# EARS2 Glutamyl-tRNA synthetase 2, mitochondrial in Chlorocebus sabaeus

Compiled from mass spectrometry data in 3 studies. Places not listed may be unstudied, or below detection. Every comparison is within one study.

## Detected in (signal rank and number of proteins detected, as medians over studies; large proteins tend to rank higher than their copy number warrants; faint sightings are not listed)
• Vero E6 cells (Chlorocebus sabaeus with Severe acute respiratory syndrome coronavirus 2)  rank 2100 of 5300 (2 studies, 1700 to 2400)
• Vero E6 cells  rank 2200 of 6100 (1 study)
• COS-7 cells  rank 3900 of 7900 (1 study)